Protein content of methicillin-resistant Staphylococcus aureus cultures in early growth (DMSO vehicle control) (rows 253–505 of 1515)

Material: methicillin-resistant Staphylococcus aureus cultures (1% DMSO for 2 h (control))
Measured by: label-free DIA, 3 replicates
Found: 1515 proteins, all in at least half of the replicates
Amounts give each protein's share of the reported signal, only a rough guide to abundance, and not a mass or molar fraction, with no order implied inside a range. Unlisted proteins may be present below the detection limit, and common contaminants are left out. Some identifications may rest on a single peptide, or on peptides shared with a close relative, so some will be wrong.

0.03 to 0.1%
gene name	accession	name
accC	A0A7U7ICZ8	Biotin carboxylase
adhE	A0A7U7IC36	Aldehyde-alcohol dehydrogenase
alr1	Q6GF03	Alanine racemase 1
apt	Q6GG69	Adenine phosphoribosyltransferase
argR	Q6GGH8	Arginine repressor
atl	Q6GI31	Bifunctional autolysin
atpG	Q6GEX1	ATP synthase gamma chain
bfmB	A0A7U7EV71	Dihydrolipoamide acetyltransferase component of pyruvate dehydrogenase complex
bfmBAA	A0A7U7EV60	2-oxoisovalerate dehydrogenase subunit alpha
bfmBAB	A0A7U7EVB5	2-oxoisovalerate dehydrogenase beta subunit
butA	Q6GKH9	Diacetyl reductase [(S)-acetoin forming]
cdr	Q6GIB7	Coenzyme A disulfide reductase
clfB	Q6GDH2	Clumping factor B
clpX	Q6GG31	ATP-dependent Clp protease ATP-binding subunit ClpX
cmk	Q6GGT4	Cytidylate kinase
coaBC	A0A7U7EUN7	Coenzyme A biosynthesis bifunctional protein CoaBC
cpfC	Q6GFM4	Coproporphyrin III ferrochelatase
csd	Q6GIH2	Probable cysteine desulfurase
dagK	Q6GFF9	Diacylglycerol kinase
ddl	Q6GEZ1	D-alanine--D-alanine ligase
ebpS	Q6GGT1	Elastin-binding protein EbpS
ezrA	Q6GFZ0	Septation ring formation regulator EzrA
fabF	Q6GIA3	3-oxoacyl-[acyl-carrier-protein] synthase 2
fabZ	Q6GEX6	3-hydroxyacyl-[acyl-carrier-protein] dehydratase FabZ
femA	Q6GH31	Aminoacyltransferase FemA
ffh	A0A7U7ICN8	Signal recognition particle protein
fnbA	Q6GDU5	Fibronectin-binding protein A
folA	Q6GGY1	Dihydrofolate reductase
folB	Q6GJF6	Dihydroneopterin aldolase
folD	Q6GI21	Bifunctional protein FolD
folE2	Q6GJA3	GTP cyclohydrolase FolE2
ftsH	A0A7U7ETX1	ATP-dependent zinc metalloprotease FtsH
ftsY	A0A7U7EUQ8	Signal recognition particle receptor FtsY
fur	A0A7U7EVB9	Iron uptake regulatory protein
gatC	Q6GFF6	Aspartyl/glutamyl-tRNA(Asn/Gln) amidotransferase subunit C
gcvPA	Q6GGG3	Probable glycine dehydrogenase (decarboxylating) subunit 1
gcvT	Q6GGG2	Aminomethyltransferase
glmU	Q6GJH2	Bifunctional protein GlmU
glpD	Q6GHD4	Aerobic glycerol-3-phosphate dehydrogenase
gluD	Q6GID0	NAD-specific glutamate dehydrogenase
gmk	Q6GHM6	Guanylate kinase
gpmA	Q6GE17	2,3-bisphosphoglycerate-dependent phosphoglycerate mutase
gtaB	Q6GDU6	UTP--glucose-1-phosphate uridylyltransferase
gyrA	Q6GKT9	DNA gyrase subunit A
gyrB	Q6GKU0	DNA gyrase subunit B
hchA	Q6GJB7	Protein/nucleic acid deglycase HchA
hemC	Q6GG35	Porphobilinogen deaminase
hprK	Q6GIN1	HPr kinase/phosphorylase
hslU	Q6GHI1	ATP-dependent protease ATPase subunit HslU
hslV	Q6GHI2	ATP-dependent protease subunit HslV
infA	Q6GEK5	Translation initiation factor IF-1
isaA	Q6GDN1	Probable transglycosylase IsaA
katA	Q6GH72	Catalase
lepA	Q6GGB6	Elongation factor 4
ligA	Q6GFF3	DNA ligase
lipA	Q6GIG3	Lipoyl synthase
luxS	Q6GEU1	S-ribosylhomocysteine lyase
map	Q6GFG9	Methionine aminopeptidase
mnmE	Q6GD92	tRNA modification GTPase MnmE
moaB	Q6GEF9	Molybdenum cofactor biosynthesis protein B
modA	A0A7U7IDC1	Putative molybdate-binding lipoprotein
moeA	Q6GEG1	Molybdopterin molybdenumtransferase
msrA2	Q6GGY3	Peptide methionine sulfoxide reductase MsrA 2
mtlD	Q6GER8	Mannitol-1-phosphate 5-dehydrogenase
mtnN	Q6GGA2	5'-methylthioadenosine/S-adenosylhomocysteine nucleosidase
murA2	Q6GEV1	UDP-N-acetylglucosamine 1-carboxyvinyltransferase 2
murC	Q6GFW8	UDP-N-acetylmuramate--L-alanine ligase
nagD	Q6GIF9	Acid sugar phosphatase
narG	A0A7U7EW68	Nitrate reductase (quinone)
narH	A0A7U7EWL7	Nitrate reductase beta chain
ndk	Q6GGU2	Nucleoside diphosphate kinase
nfo	Q6GGE2	Probable endonuclease 4
panB	Q6GDK4	3-methyl-2-oxobutanoate hydroxymethyltransferase
pdxT	Q6GJE9	Pyridoxal 5'-phosphate synthase subunit PdxT
pepA	A0A7U7ID15	Cytosol aminopeptidase family protein
pepT	Q6GIP8	Peptidase T
pgcA	Q6GDU9	Phosphoglucomutase
pheS	Q6GHU7	Phenylalanine--tRNA ligase alpha subunit
plsX	Q6GHK6	Phosphate acyltransferase
polA	A0A7U7EVD0	DNA polymerase I
proS	Q6GHH2	Proline--tRNA ligase
prsA	Q6GFL5	Foldase protein PrsA
ptsG	Q6GKB7	PTS system glucose-specific EIICBA component
purA	Q6GKS8	Adenylosuccinate synthetase
pyrB	Q6GHN5	Aspartate carbamoyltransferase catalytic subunit
pyrH	Q6GHH7	Uridylate kinase
pyrR	Q6GHN7	Bifunctional protein PyrR
qoxA	Q6GI23	Probable quinol oxidase subunit 2
qoxB	Q6GI24	Probable quinol oxidase subunit 1
queA	Q6GG64	S-adenosylmethionine:tRNA ribosyltransferase-isomerase
rbsK	A0A7U7ETL0	Ribokinase
recA	Q6GHF0	Protein RecA
relA	Q6GG70	GTP pyrophosphokinase
rex	Q6GF26	Redox-sensing transcriptional repressor Rex
rir1	A0A7U7EUB5	Ribonucleoside-diphosphate reductase
rnj2	Q6GHG0	Ribonuclease J 2
rny	Q6GHE9	Ribonuclease Y
rnz	Q6GGJ4	Ribonuclease Z
rocA	Q6GDP4	1-pyrroline-5-carboxylate dehydrogenase
rplC	Q6GEI3	Large ribosomal subunit protein uL3
rpmI	Q6GG26	Large ribosomal subunit protein bL35
rpsD	Q6GFY8	Small ribosomal subunit protein uS4
rpsQ	Q6GEJ2	Small ribosomal subunit protein uS17
rpsT	Q6GGB5	Small ribosomal subunit protein bS20
rpsU	Q6GGC5	Small ribosomal subunit protein bS21
SAR0038	A0A7U7IBM8	MaoC-like domain-containing protein
SAR0351	Q6GJW4	Probable acetyl-CoA acyltransferase
SAR0394	A0A7U7ETT9	Phosphoglycerate mutase family protein
SAR0421	A0A7U7IC29	NAD(P)-bd_dom domain-containing protein
SAR0433	A0A7U7EU93	Site-specific DNA-methyltransferase (adenine-specific)
SAR0492	A0A7U7ETX8	Putative TatD related DNase
SAR0561	A0A7U7ICA5	Putative deoxyadenosine kinase protein
SAR0564	A0A7U7EU06	Putative haloacid dehalogenase-like hydrolase
SAR0585	A0A7U7EU25	Phos_pyr_kin domain-containing protein
SAR0611	A0A7U7EUB8	Putative phosphohydrolase
SAR0660	A0A7U7EUE3	Putative dihydroxyacetone kinase
SAR0673	A0A7U7ICE5	DUF47 domain-containing protein
SAR0733	A0A7U7ICF8	Cytokinin riboside 5'-monophosphate phosphoribohydrolase
SAR0735	A0A7U7EUG4	Putative exported protein
SAR0754	A0A7U7EUA6	Putative N-acetylglucosamine-6-phosphate deacetylase
SAR0756	A0A7U7EU81	Aldo/keto reductase family protein
SAR0796	A0A7U7EUA8	Putative glycerate kinase
SAR0803	Q6GIP2	DegV domain-containing protein SAR0803
SAR0862	A0A7U7EUD2	Putative thioredoxin
SAR0997	A0A7U7ICL9	Lipoate--protein ligase
SAR1016	A0A7U7EUT8	Isochorismate synthase
SAR1168	A0A7U7ICM7	DivIVA domain-containing protein
SAR1201	A0A7U7EUZ4	Alkaline shock protein 23
SAR1255	A0A7U7EV30	Putative protease
SAR1338	A0A7U7ICR7	Homoserine dehydrogenase
SAR1351	Q6GH65	UPF0291 protein SAR1351
SAR1397	A0A7U7EVC0	Putative peptidase
SAR1423	A0A7U7EV38	VOC domain-containing protein
SAR1438	Q6GGY2	DegV domain-containing protein SAR1438
SAR1488	A0A7U7ID27	Putative pyridine nucleotide-disulphide oxidoreductase
SAR1597	A0A7U7EV31	DNA repair protein RecN
SAR1637	A0A7U7EV56	tRNA (Adenine-N(1))-methyltransferase
SAR1694	Q6GG88	UPF0473 protein SAR1694
SAR1696	Q6GG86	UPF0297 protein SAR1696
SAR1718	A0A7U7IDH4	Putative exported protein
SAR1757	A0A7U7EVR8	Nudix hydrolase domain-containing protein
SAR1784	A0A7U7EVD7	Putative universal stress protein
SAR1786	Q6GFZ9	Uncharacterized peptidase SAR1786
SAR1790	A0A7U7EVD5	N6_Mtase domain-containing protein
SAR1796	A0A7U7EVB7	GAF domain-containing protein
SAR1815	A0A7U7EVE5	DAHP synthetase-chorismate mutase
SAR1823	A0A7U7ID12	Putative aminopeptidase
SAR1929	A0A7U7EVH1	HIT-family protein
SAR1933	A0A7U7EVI1	HD domain-containing protein
SAR1938	A0A7U7ID39	Putative DNA-binding protein
SAR1953	A0A7U7ID41	NADH-dependent peroxiredoxin
SAR1965	Q6GFI2	Uncharacterized protein SAR1965
SAR1968	A0A7U7ID44	HotDog ACOT-type domain-containing protein
SAR2016	A0A7U7ID60	Putative exported protein
SAR2094	A0A7U7IDF7	Hypothetical phage protein
SAR2210	Q6GEV3	Putative aldehyde dehydrogenase
SAR2262	Q6GEQ8	Probable uridylyltransferase SAR2262
SAR2296	A0A7U7EW66	Alpha-acetolactate decarboxylase
SAR2368	A0A7U7EVZ4	Putative ferrichrome-binding lipoprotein
SAR2369	A0A7U7EW23	Acyl-CoA dehydrogenase
SAR2393	Q6GEC4	Putative formate dehydrogenase SAR2393
SAR2469	A0A7U7EW59	Putative_PNPOx domain-containing protein
SAR2532	A0A7U7IDE3	Epimerase domain-containing protein
SAR2539	A0A7U7EWH2	DUF1801 domain-containing protein
SAR2545	A0A7U7EWQ7	Uncharacterized protein
SAR2561	A0A7U7EWA1	CMD domain-containing protein
SAR2575	A0A7U7EW77	Putative NUDIX hydrolase
SAR2619	A0A7U7EWC1	Thiamine pyrophosphate enzyme
SAR2687	A0A7U7EWV5	Acyl-CoA synthetase
SAR2769	Q6GDB7	UPF0312 protein SAR2769
SAR2779	A0A7U7EWI6	Putative N-acetyltransferase
sdrC	Q6GJA7	Serine-aspartate repeat-containing protein C
sigB	A0A7U7EVU1	RNA polymerase sigma factor
sodM	Q6GKH2	Superoxide dismutase [Mn/Fe] 2
spc2	A0A7U7EVD4	Spectinomycin 9-adenylyltransferase
spoVG	Q6GJH3	Putative septation protein SpoVG
sstD	A0A7U7EU86	Lipoprotein
tarI2	Q6GK63	Ribitol-5-phosphate cytidylyltransferase 2
tcaR	A0A7U7IE30	MarR family regulatory protein
tgt	Q6GG65	Queuine tRNA-ribosyltransferase
trmFO	Q6GHI4	Methylenetetrahydrofolate--tRNA-(uracil-5-)-methyltransferase TrmFO
ugpQ	A0A7U7IBM9	Glycerophosphoryl diester phosphodiesterase
vraR	Q6GFH3	Response regulator protein VraR
ychF	A0A7U7ETZ6	Ribosome-binding ATPase YchF

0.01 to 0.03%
symbol	accession	protein name
accB	A0A7U7IDF0	Biotin carboxyl carrier protein of acetyl-CoA carboxylase
accD	Q6GG06	Acetyl-coenzyme A carboxylase carboxyl transferase subunit beta
atpF	Q6GEW8	ATP synthase subunit b
azo1	Q6GJA8	FMN-dependent NADPH-azoreductase
bfmBC	A0A7U7EV50	Dihydrolipoyl dehydrogenase
bshC	Q6GHQ8	Putative cysteine ligase BshC
coaE	Q6GG18	Dephospho-CoA kinase
dacA	A0A7U7EW83	Diadenylate cyclase
dnaJ	Q6GGC1	Chaperone protein DnaJ
fbp	Q6GDS9	Fructose-1,6-bisphosphatase class 3
fmt	Q6GHL9	Methionyl-tRNA formyltransferase
fni	Q6GE88	Isopentenyl-diphosphate delta-isomerase
folP	Q6GJF7	Dihydropteroate synthase
glcB	Q6GDR0	PTS system glucoside-specific EIICBA component
glpK	Q6GHD5	Glycerol kinase
hemE	Q6GFM3	Uroporphyrinogen decarboxylase
infC	Q6GG25	Translation initiation factor IF-3
isdB	Q6GHV7	Iron-regulated surface determinant protein B
lysA	A0A7U7EVC4	Diaminopimelate decarboxylase
mnmG	Q6GD93	tRNA uridine 5-carboxymethylaminomethyl modification enzyme MnmG
msrB	Q6GGY4	Peptide methionine sulfoxide reductase MsrB
mtlF	Q6GER9	Mannitol-specific phosphotransferase enzyme IIA component
murD	Q6GHQ2	UDP-N-acetylmuramoylalanine--D-glutamate ligase
murE	Q6GI66	UDP-N-acetylmuramoyl-L-alanyl-D-glutamate--L-lysine ligase
murG	Q6GGZ0	UDP-N-acetylglucosamine--N-acetylmuramyl-(pentapeptide) pyrophosphoryl-undecaprenol N-acetylglucosamine transferase
mvaA	A0A7U7IDV1	3-hydroxy-3-methylglutaryl coenzyme A reductase
narJ	A0A7U7IDR6	Respiratory nitrate reductase delta chain
nasD	A0A7U7IDI0	Nitrite reductase large subunit
nasE	A0A7U7IDF6	Assimilatory nitrite reductase small subunit
nos	Q6GFE2	Nitric oxide synthase oxygenase
nusB	Q6GGH4	Transcription antitermination protein NusB
rlmH	Q6GKS1	Ribosomal RNA large subunit methyltransferase H
rocD2	Q6GID1	Ornithine aminotransferase 2
rpiA	Q6GE99	Ribose-5-phosphate isomerase A
SAR0277	A0A7U7ICM9	Putative exported protein
SAR0405	Q6GJR0	UPF0355 protein MRSA252
SAR0509	A0A7U7EUC3	Putative RNA binding protein
SAR0571	A0A7U7ICG9	Bacillithiol biosynthesis deacetylase BshB2
SAR0572	A0A7U7EUC4	DUF1806 family protein
SAR0575	A0A7U7IC79	Putative 6-phospho-3-hexuloisomerase
SAR0621	A0A7U7EUE2	Putative hydrolase
SAR0661	A0A7U7EU47	Putative dihydroxyacetone kinase
SAR0731	A0A7U7ICC4	Uncharacterized protein
SAR0863	A0A7U7EUC6	Arsenate reductase
SAR0876	A0A7U7EUC5	ABC transporter ATP-binding protein
SAR0971	A0A7U7EUL3	CYTH domain-containing protein
SAR1055	A0A7U7EUY0	DUF697 domain-containing protein
SAR1100	A0A7U7EUK9	DUF177 domain-containing protein
SAR1110	A0A7U7EUP6	SpoU rRNA Methylase family protein
SAR1152	Q6GHQ9	Uncharacterized N-acetyltransferase SAR1152
SAR1248	A0A7U7EUU4	Riboflavin biosynthesis protein
SAR1264	A0A7U7EUX3	TIGR00282 family metallophosphoesterase
SAR1282	A0A7U7EV75	Aminotransferase class I/II-fold pyridoxal phosphate-dependent enzyme
SAR1590	A0A7U7IDE5	Putative peptidase
SAR1622	A0A7U7EV45	Metallo-beta-lactamase superfamily protein
SAR1640	Q6GGD6	Putative pyruvate, phosphate dikinase regulatory protein
SAR1804	A0A7U7EVQ1	Putative acyltransferase
SAR1805	A0A7U7EVD9	Serine protease HtrA-like
SAR1935	A0A7U7IDB6	Putative DNA repair exonuclease
SAR2151	A0A7U7EVQ3	Putative RNA binding protein
SAR2240	A0A7U7ID96	Haloacid dehalogenase-like hydrolase
SAR2278	A0A7U7IDW7	Putative zinc-binding dehydrogenase
SAR2386	A0A7U7EW14	6-phosphogluconate dehydrogenase, decarboxylating
SAR2459	A0A7U7EWD7	Putative zinc-binding dehydrogenase
SAR2567	Q6GDV6	Uncharacterized oxidoreductase SAR2567
SAR2672	A0A7U7EWU5	3-dmu-9_3-mt domain-containing protein
spsB	Q6GIC3	Signal peptidase IB
thyA	Q6GGY0	Thymidylate synthase
ybeY	Q6GGD0	Endoribonuclease YbeY